# Mus musculus OTU domain-containing protein 5 (Otud5)

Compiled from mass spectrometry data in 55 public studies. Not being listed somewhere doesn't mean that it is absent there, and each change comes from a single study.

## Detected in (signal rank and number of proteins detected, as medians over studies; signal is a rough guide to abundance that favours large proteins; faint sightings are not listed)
reticulocytes	no. 1100 of 2000 (1 study)
femur	no. 2200 of 6200 (1 study)
CD8+ T cells	no. 2400 of 6800 (5 studies, 2000 to 4300)
pelvis	no. 2300 of 6100 (1 study)
lung adenocarcinoma cells	no. 2600 of 5500 (1 study)
induced regulatory T cells	no. 2100 of 3800 (1 study)
forearm bone	no. 2800 of 6400 (1 study)
T cells	no. 3200 of 7400 (1 study)
calvaria	no. 2700 of 4600 (1 study)
E0771 cells	no. 3100 of 6000 (1 study)
activated CD4+ T cells	no. 2700 of 4600 (2 studies, 2500 to 2900)
activated B cells	no. 4000 of 7800 (2 studies, 3300 to 4600)
retina	no. 4000 of 7700 (1 study)
spleen	no. 4200 of 7900 (6 studies, 2300 to 5700)
cytotoxic T cells	no. 3900 of 6000 (1 study)
spermatocytes	no. 4600 of 7000 (1 study)
Th2 cells	no. 4700 of 7200 (2 studies, 4600 to 4800)
embryonic stem cells	no. 4700 of 7200 (1 study)
IMG microglial cells	no. 5100 of 8100 (1 study)
testis	no. 5200 of 8600 (1 study)
cerebral cortex	no. 5400 of 8600 (1 study)
bone marrow-derived macrophages	no. 5300 of 7800 (1 study)
blood progenitor cells	no. 5500 of 8300 (1 study)
embryonic fibroblasts	no. 5500 of 8300 (2 studies, 5300 to 5800)

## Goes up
primary B cells from mouse lymph nodes, activated in culture; LPS + IL-4 stimulation vs naive: 11× (n=3)
primary B cells from mouse lymph nodes; activated vs naive: quantified only in Activated control (n=3)
B cells purified from lymph nodes of adult C57BL/6 mice; anti-CD40 (40 h) vs naive: 4.9× (n=3)
B cells purified from lymph nodes of adult C57BL/6 mice; anti-CD40 + IL-4 (40 h) vs naive: 20× (n=3)
B cells purified from lymph nodes of adult C57BL/6 mice; anti-IgM (40 h) vs naive: 19× (n=3)
B cells purified from lymph nodes of adult C57BL/6 mice; anti-IgM + anti-CD40 (40 h) vs naive: 25× (n=3); this study has 2 more such comparisons
primary CD4+ T cells from mice transduced with an empty vector; CD3/CD28 activation for 24 h vs non-stimulated, empty vector: 2.6× (n=4)
primary CD4+ T cells from mice transduced with an empty vector; CD3/CD28 activation for 48 h vs non-stimulated, empty vector: 2.9× (n=4)
CD8+ T cells from wild-type mice; CD3/CD28 stimulation for 48 h vs not stimulated, Foxk1 knockout: 7.7× (n=4)
mouse embryonic stem cell-derived gastruloids; 48 h vs 0 h: 2.4× (n=3)
mouse embryonic stem cell-derived gastruloids; 72 h vs 0 h: 1.7× (n=3)
mouse embryonic stem cell-derived gastruloids; 96 h vs 0 h: 1.7× (n=3)
mouse Hepa1-6 hepatoma cells; 6-AN/Cys@ZIF-8 (24 h) vs untreated: 1.7× (n=4)
immortalized bone-marrow-derived macrophages from mice; Pam3CSK4 priming then transfected Kdo2-lipid A vs untreated: quantified only in Primed + Kdo2 (n=3)
immortalized mouse macrophages (wild type); LPS (6 h) vs untreated: 5.6× (n=3)
immortalized mouse macrophages with CRISPR MARCKS knockout; LPS (24 h) vs untreated, in MARCKS knockout cells: 4.1× (n=3)
intestinal epithelial cells isolated from the colon of mice; wild-type Citrobacter rodentium infection vs uninfected: 2.3× (n=2)
mouse macrophages in culture; Neisseria OMVs (50 µg/mL, 24 h) vs PBS: 2.5× (n=3)
mouse MBEC4 brain microvascular endothelial cells; low arginine vs normal arginine medium, both with DMSO: 2.2× (n=3)
mouse MBEC4 brain microvascular endothelial cells; low arginine vs normal arginine medium, both with GCN2iB: 1.8× (n=3)
oocytes isolated from mouse ovaries; postnatal day 15 vs day 10: quantified only in P15 (n=6)
pancreas of mice; cerulein-induced acute pancreatitis vs sham: 1.5× (n=6)
RAW264.7-Dox-Cas9 mouse macrophage cells with Cas9 induced by doxycycline; Psmb7 knockout vs ROSA control knockout, untreated: 1.9× (n=3)
RAW264.7-Dox-Cas9 mouse macrophage cells with Cas9 induced by doxycycline; Psmb7 knockout vs ROSA control knockout, both stimulated with LPS: 2.2× (n=3)
sorted male germ cells from mouse testis; zygotene vs leptotene spermatocytes: 1.9× (n=3)

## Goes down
splenic follicular B cells from mice, sorted and activated in culture with anti-IgM and IL-4 for 24 h; Myc knockout vs control: 1.9× (n=3)
primary B cells from mouse lymph nodes; MYCi361 vs untreated, both activated: 2× (n=3)
tibial bone marrow of adult male C57BL/6JCrl mice; adenine-induced chronic kidney disease vs control diet, both vehicle-treated: 1.9× (n=5)
membrane fraction of bone marrow cells from INR leukemic mice co-cultured with bone marrow endothelial cells; Compound 27 Elovl1 inhibitor (7 days) vs vehicle: 1.8× (n=3)
mouse embryonic fibroblasts with wild-type eIF2α (S/S); 200 nM halofuginone (5 h) vs untreated, in eIF2α S/S cells: 1.3× (n=2)
mouse embryonic fibroblasts with non-phosphorylatable eIF2α (S51A, A/A); 200 nM halofuginone (5 h) vs untreated, in eIF2α A/A cells: 1.3× (n=2)
mouse EPP2 pancreatic cancer cells with doxycycline-induced Cas9; Ctu1 knockout vs control, both with 50 nM rapamycin: 1.5× (n=5)
medium conditioned for 24 h by gonadal white adipose tissue adipocytes from high-fat-diet-fed mice; medium from Atg7 knockout adipocytes vs medium from wild type adipocytes, both on high-fat diet: 2× (n=4)
oocytes isolated from mouse ovaries; postnatal day 21 vs day 15: quantified only in P15 (n=6)
sorted male germ cells from mouse testis; early pachytene vs zygotene spermatocytes: 8× (n=3)
spleen of C57BL/6J mice; 4 weeks vs 1 week of age: 2.4× (n=10)
spleen of C57BL/6J mice; 8 weeks vs 4 weeks of age: 2.3× (n=10)

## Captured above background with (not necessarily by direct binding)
anti-HA pull-downs from mouse B3 pre-B cells; HA-IKZF1 wild-type pull-down vs control cells pull-down: quantified only in IKZF1 wild type (n=3)

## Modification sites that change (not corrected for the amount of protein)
S165 phosphorylation (Q3U2S4): mouse Ba/F3 pro-B cells expressing JAK2 V617F; MEK inhibitor vs DMSO: quantified only in MEK inhibitor (n=4)
S165 phosphorylation (Q3U2S4): mouse NIH3T3 cell clones stably expressing human Erk1; day 3 vs day 1 after plating, Erk1 R84H: 6.6× higher (n=3)
S177 phosphorylation (Q3U2S4): mouse Ba/F3 pro-B cells expressing JAK2 V617F; Ybx1 shRNA knockdown vs non-targeting shRNA: 2.4× higher (n=4)
S426 phosphorylation (Q3U2S4): Erk1-knockout, Erk2-null mouse embryonic stem cells expressing analogue-sensitive Erk2 Q103A and inducible cRAF-ErT2; 4OHT induction of cRAF-ErT2 (2 h) vs non-induced, both with DMSO: 2.9× higher (n=3)
S426 phosphorylation (Q3U2S4): Erk1-knockout, Erk2-null mouse embryonic stem cells expressing analogue-sensitive Erk2 Q103A and inducible cRAF-ErT2; 1-NM-PP1 vs DMSO pretreatment, both with 4OHT induction: 2.7× lower (n=3)
S64 phosphorylation (Q3U2S4): mouse 3T3-L1 adipocytes differentiated in culture; chronic insulin vs untreated, both insulin-stimulated: 1.7× higher (n=4)